## Canis lupus GSPT2, G1 to S phase transition 2 [J9P862]

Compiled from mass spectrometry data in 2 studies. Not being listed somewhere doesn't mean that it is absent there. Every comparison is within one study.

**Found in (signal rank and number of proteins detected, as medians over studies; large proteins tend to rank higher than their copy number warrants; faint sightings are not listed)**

  endothelial colony-forming cells | rank 1800 of 7200 (1 study)
  SI-6 cells (Canis lupus familiaris with Influenza A virus) | rank 840 of 1300 (1 study)
  MDCK cells (Canis lupus familiaris with Influenza A virus) | rank 880 of 1300 (1 study)